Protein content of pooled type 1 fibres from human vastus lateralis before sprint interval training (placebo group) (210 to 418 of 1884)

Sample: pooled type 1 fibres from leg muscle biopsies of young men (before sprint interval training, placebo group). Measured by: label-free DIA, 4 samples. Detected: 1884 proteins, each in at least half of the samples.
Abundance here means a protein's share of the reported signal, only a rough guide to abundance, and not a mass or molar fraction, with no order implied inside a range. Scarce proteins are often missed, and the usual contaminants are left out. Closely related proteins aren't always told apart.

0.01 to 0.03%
AAMDC, Mth938 domain-containing protein [Q9H7C9]
ACAA2, 3-ketoacyl-CoA thiolase, mitochondrial [P42765]
ACADM, Medium-chain specific acyl-CoA dehydrogenase, mitochondrial [P11310]
ACTG2, Actin, gamma-enteric smooth muscle [P63267]
ACTN1, Alpha-actinin-1 [P12814]
ACTN3, Alpha-actinin-3 [Q08043]
ACYP2, Acylphosphatase-2 [P14621]
ADSS1, Adenylosuccinate synthetase isozyme 1 [Q8N142]
AIFM1, Apoptosis-inducing factor 1, mitochondrial [O95831]
ALDH1A1, Aldehyde dehydrogenase 1A1 [P00352]
ALDOC, Fructose-bisphosphate aldolase C [P09972]
ANXA2, Annexin A2 [P07355]
APOA4, Apolipoprotein A-IV [P06727]
ARL6IP5, PRA1 family protein 3 [O75915]
ATP5F1D, ATP synthase F(1) complex subunit delta, mitochondrial [P30049]
ATP5ME, ATP synthase F(0) complex subunit e, mitochondrial [P56385]
ATP5MG, ATP synthase F(0) complex subunit g, mitochondrial [O75964]
ATP5MK, ATP synthase F(0) complex subunit k, mitochondrial [Q96IX5]
ATP5PD, ATP synthase peripheral stalk subunit d, mitochondrial [O75947]
AZGP1, Zinc-alpha-2-glycoprotein [P25311]
BSG, Basigin [P35613]
CA2, Carbonic anhydrase 2 [P00918]
CALM2, Calmodulin-2 [P0DP24]
CALU, Calumenin [O43852]
CAP2, Adenylyl cyclase-associated protein 2 [P40123]
CAPZA2, F-actin-capping protein subunit alpha-2 [P47755]
CAPZB, F-actin-capping protein subunit beta [P47756]
CAT, Catalase [P04040]
CAV1, Caveolin-1 [Q03135]
CAVIN1, Caveolae-associated protein 1 [Q6NZI2]
CBR1, Carbonyl reductase [NADPH] 1 [P16152]
CD59, CD59 glycoprotein [P13987]
CDH13, Cadherin-13 [P55290]
CMBL, Carboxymethylenebutenolidase homolog [Q96DG6]
COL1A2, Collagen alpha-2(I) chain [P08123]
COL4A2, Collagen alpha-2(IV) chain [P08572]
COL6A1, Collagen alpha-1(VI) chain [P12109]
COL6A2, Collagen alpha-2(VI) chain [P12110]
COQ5, 2-methoxy-6-polyprenyl-1,4-benzoquinol methylase, mitochondrial [Q5HYK3]
COQ8A, Atypical kinase COQ8A, mitochondrial [Q8NI60]
COQ9, Ubiquinone biosynthesis protein COQ9, mitochondrial [O75208]
COX5B, Cytochrome c oxidase subunit 5B, mitochondrial [P10606]
COX7A2, Cytochrome c oxidase subunit 7A2, mitochondrial [P14406]
CPT1B, Carnitine O-palmitoyltransferase 1, muscle isoform [Q92523]
CRAT, Carnitine O-acetyltransferase [P43155]
CSTB, Cystatin-B [P04080]
DLAT, Dihydrolipoyllysine-residue acetyltransferase component of pyruvate dehydrogenase complex, mitochondrial [P10515]
DMD, Dystrophin [P11532]
DPT, Dermatopontin [Q07507]
DPYSL3, Dihydropyrimidinase-related protein 3 [Q14195]
DYNC1H1, Cytoplasmic dynein 1 heavy chain 1 [Q14204]
ECH1, Delta(3,5)-Delta(2,4)-dienoyl-CoA isomerase, mitochondrial [Q13011]
ECHS1, Enoyl-CoA hydratase, mitochondrial [P30084]
EEF2, Elongation factor 2 [P13639]
EIF4A2, Eukaryotic initiation factor 4A-II [Q14240]
ETFA, Electron transfer flavoprotein subunit alpha, mitochondrial [P13804]
ETFB, Electron transfer flavoprotein subunit beta [P38117]
ETFDH, Electron transfer flavoprotein-ubiquinone oxidoreductase, mitochondrial [Q16134]
FABP4, Fatty acid-binding protein, adipocyte [P15090]
FABP5, Fatty acid-binding protein 5 [Q01469]
FAM162A, Protein FAM162A [Q96A26]
FGA, Fibrinogen alpha chain [P02671]
FGB, Fibrinogen beta chain [P02675]
FGG, Fibrinogen gamma chain [P02679]
FH, Fumarate hydratase, mitochondrial [P07954]
FHL3, Four and a half LIM domains protein 3 [Q13643]
FITM1, Fat storage-inducing transmembrane protein 1 [A5D6W6]
FKBP3, Peptidyl-prolyl cis-trans isomerase FKBP3 [Q00688]
FLNA, Filamin-A [P21333]
FTH1, Ferritin heavy chain [P02794]
GBE1, 1,4-alpha-glucan-branching enzyme [Q04446]
GDI2, Rab GDP dissociation inhibitor beta [P50395]
GSN, Gelsolin [P06396]
GSTM1, Glutathione S-transferase Mu 1 [P09488]
GSTO1, Glutathione S-transferase omega-1 [P78417]
GYG1, Glycogenin-1 [P46976]
GYS1, Glycogen [starch] synthase, muscle [P13807]
H2AC4/H2AC11/H2AC7/…, Histone H2A type 1-B/E [P04908]
HAGH, Hydroxyacylglutathione hydrolase, mitochondrial [Q16775]
HHATL, Protein-cysteine N-palmitoyltransferase HHAT-like protein [Q9HCP6]
HINT1, Adenosine 5'-monophosphoramidase HINT1 [P49773]
HNRNPA3, Heterogeneous nuclear ribonucleoprotein A3 [P51991]
HP, Haptoglobin [P00738]
HPX, Hemopexin [P02790]
HRC, Sarcoplasmic reticulum histidine-rich calcium-binding protein [P23327]
HSP90AA1, Heat shock protein HSP 90-alpha [P07900]
HSPA2, Heat shock-related 70 kDa protein 2 [P54652]
HSPA5, Endoplasmic reticulum chaperone BiP [P11021]
HSPA9, Stress-70 protein, mitochondrial [P38646]
HSPB2, Heat shock protein beta-2 [Q16082]
HSPD1, 60 kDa heat shock protein, mitochondrial [P10809]
HSPG2, Basement membrane-specific heparan sulfate proteoglycan core protein [P98160]
IGFN1, Immunoglobulin-like and fibronectin type III domain-containing protein 1 [Q86VF2]
IGHA1, Immunoglobulin heavy constant alpha 1 [P01876]
IGHG2, Immunoglobulin heavy constant gamma 2 [P01859]
IMMT, MICOS complex subunit MIC60 [Q16891]
JUP, Junction plakoglobin [P14923]
KLHL40, Kelch-like protein 40 [Q2TBA0]
LACTB, Serine beta-lactamase-like protein LACTB, mitochondrial [P83111]
LDHB, L-lactate dehydrogenase B chain [P07195]
LGALS3, Galectin-3 [P17931]
LMCD1, LIM and cysteine-rich domains protein 1 [Q9NZU5]
LMNA, Prelamin-A/C [P02545]
LRRC20, Leucine-rich repeat-containing protein 20 [Q8TCA0]
LRRC47, Leucine-rich repeat-containing protein 47 [Q8N1G4]
MAOB, Amine oxidase [flavin-containing] B [P27338]
MAP4, Microtubule-associated protein 4 [P27816]
MGST3, Glutathione S-transferase 3, mitochondrial [O14880]
MIF, Macrophage migration inhibitory factor [P14174]
MTHFD1, C-1-tetrahydrofolate synthase, cytoplasmic [P11586]
MYBPH, Myosin-binding protein H [Q13203]
MYH9, Myosin-9 [P35579]
MYLK2, Myosin light chain kinase 2, skeletal/cardiac muscle [Q9H1R3]
MYOZ3, Myozenin-3 [Q8TDC0]
NDUFA10, NADH dehydrogenase [ubiquinone] 1 alpha subcomplex subunit 10, mitochondrial [O95299]
NDUFA12, NADH dehydrogenase [ubiquinone] 1 alpha subcomplex subunit 12 [Q9UI09]
NDUFA13, NADH dehydrogenase [ubiquinone] 1 alpha subcomplex subunit 13 [Q9P0J0]
NDUFA5, NADH dehydrogenase [ubiquinone] 1 alpha subcomplex subunit 5 [Q16718]
NDUFA9, NADH dehydrogenase [ubiquinone] 1 alpha subcomplex subunit 9, mitochondrial [Q16795]
NDUFB8, NADH dehydrogenase [ubiquinone] 1 beta subcomplex subunit 8, mitochondrial [O95169]
NDUFB9, NADH dehydrogenase [ubiquinone] 1 beta subcomplex subunit 9 [Q9Y6M9]
NDUFS7, NADH dehydrogenase [ubiquinone] iron-sulfur protein 7, mitochondrial [O75251]
NDUFS8, NADH dehydrogenase [ubiquinone] iron-sulfur protein 8, mitochondrial [O00217]
NDUFV2, NADH dehydrogenase [ubiquinone] flavoprotein 2, mitochondrial [P19404]
NID1, Nidogen-1 [P14543]
NIPSNAP2, Protein NipSnap homolog 2 [O75323]
NIPSNAP3B, Protein NipSnap homolog 3B [Q9BS92]
NME2, Nucleoside diphosphate kinase B [P22392]
NME2P1, Putative nucleoside diphosphate kinase [O60361]
NOL3, Nucleolar protein 3 [O60936]
NPEPPS, Puromycin-sensitive aminopeptidase [P55786]
NRAP, Nebulin-related-anchoring protein [Q86VF7]
NT5C3A, Cytosolic 5'-nucleotidase 3A [Q9H0P0]
OBSCN, Obscurin [Q5VST9]
OGN, Mimecan [P20774]
ORM1, Alpha-1-acid glycoprotein 1 [P02763]
PADI2, Protein-arginine deiminase type-2 [Q9Y2J8]
PDHB, Pyruvate dehydrogenase E1 component subunit beta, mitochondrial [P11177]
PDLIM7, PDZ and LIM domain protein 7 [Q9NR12]
PFKL, ATP-dependent 6-phosphofructokinase, liver type [P17858]
PHB1, Prohibitin 1 [P35232]
PHB2, Prohibitin-2 [Q99623]
PHPT1, 14 kDa phosphohistidine phosphatase [Q9NRX4]
PPIA, Peptidyl-prolyl cis-trans isomerase A [P62937]
PPP2R1A, Serine/threonine-protein phosphatase 2A 65 kDa regulatory subunit A alpha isoform [P30153]
PRKACA, cAMP-dependent protein kinase catalytic subunit alpha [P17612]
PRKAR2A, cAMP-dependent protein kinase type II-alpha regulatory subunit [P13861]
PSAP, Prosaposin [P07602]
PSMD6, 26S proteasome non-ATPase regulatory subunit 6 [Q15008]
PTGES2, Prostaglandin E synthase 2 [Q9H7Z7]
PYGB, Glycogen phosphorylase, brain form [P11216]
RAN, GTP-binding nuclear protein Ran [P62826]
RTN2, Reticulon-2 [O75298]
RYR1, Ryanodine receptor 1 [P21817]
S100A1, Protein S100-A1 [P23297]
SAMM50, Sorting and assembly machinery component 50 homolog [Q9Y512]
SDHA, Succinate dehydrogenase [ubiquinone] flavoprotein subunit, mitochondrial [P31040]
SDHB, Succinate dehydrogenase [ubiquinone] iron-sulfur subunit, mitochondrial [P21912]
SELENBP1, Methanethiol oxidase [Q13228]
SLC25A11, Mitochondrial 2-oxoglutarate/malate carrier protein [Q02978]
SLC4A1, Band 3 anion transport protein [P02730]
SMTNL1, Smoothelin-like protein 1 [A8MU46]
SMYD1, Histone-lysine N-methyltransferase SMYD1 [Q8NB12]
SOD3, Extracellular superoxide dismutase [Cu-Zn] [P08294]
SPTA1, Spectrin alpha chain, erythrocytic 1 [P02549]
SRL, Sarcalumenin [Q86TD4]
SUCLA2, Succinate--CoA ligase [ADP-forming] subunit beta, mitochondrial [Q9P2R7]
SYNPO2L, Synaptopodin 2-like protein [Q9H987]
SYPL2, Synaptophysin-like protein 2 [Q5VXT5]
TALDO1, Transaldolase [P37837]
TMOD4, Tropomodulin-4 [Q9NZQ9]
TNNT3, Troponin T, fast skeletal muscle [P45378]
TPM4, Tropomyosin alpha-4 chain [P67936]
TTR, Transthyretin [P02766]
TUBB, Tubulin beta chain [P07437]
TUFM, Elongation factor Tu, mitochondrial [P49411]
UBE2L3, Ubiquitin-conjugating enzyme E2 L3 [P68036]
UBE2N, Ubiquitin-conjugating enzyme E2 N [P61088]
UQCRQ, Cytochrome b-c1 complex subunit 8 [O14949]
VAPA, Vesicle-associated membrane protein-associated protein A [Q9P0L0]
VCL, Vinculin [P18206]
VCP, Transitional endoplasmic reticulum ATPase [P55072]
VIM, Vimentin [P08670]
WARS1, Tryptophan--tRNA ligase, cytoplasmic [P23381]
WDR1, WD repeat-containing protein 1 [O75083]
YWHAG, 14-3-3 protein gamma [P61981]

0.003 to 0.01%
A2M, Alpha-2-macroglobulin [P01023]
AK2, Adenylate kinase 2, mitochondrial [P54819]
CAPN1, Calpain-1 catalytic subunit [P07384]
COL4A1, Collagen alpha-1(IV) chain [P02462]
DSP, Desmoplakin [P15924]
GPT, Alanine aminotransferase 1 [P24298]
GSTM3, Glutathione S-transferase Mu 3 [P21266]
H2BC12/H2BC12L/H2BC5/…, Histone H2B type 1-K [O60814]
HIBADH, 3-hydroxyisobutyrate dehydrogenase, mitochondrial [P31937]
IDH3A, Isocitrate dehydrogenase [NAD] subunit alpha, mitochondrial [P50213]
LTA4H, Leukotriene A-4 hydrolase [P09960]
NDUFB4, NADH dehydrogenase [ubiquinone] 1 beta subcomplex subunit 4 [O95168]
PCMT1, Protein-L-isoaspartate(D-aspartate) O-methyltransferase [P22061]
PGAM1, Phosphoglycerate mutase 1 [P18669]
PLIN3, Perilipin-3 [O60664]
PREP, Prolyl endopeptidase [P48147]
PROB1, Proline-rich basic protein 1 [E7EW31]
S100A12, Protein S100-A12 [P80511]
SAR1B, Small COPII coat GTPase SAR1B [Q9Y6B6]
TNNI2, Troponin I, fast skeletal muscle [P48788]
TPT1, Translationally-controlled tumor protein [P13693]
TST, Thiosulfate sulfurtransferase [Q16762]
TWF2, Twinfilin-2 [Q6IBS0]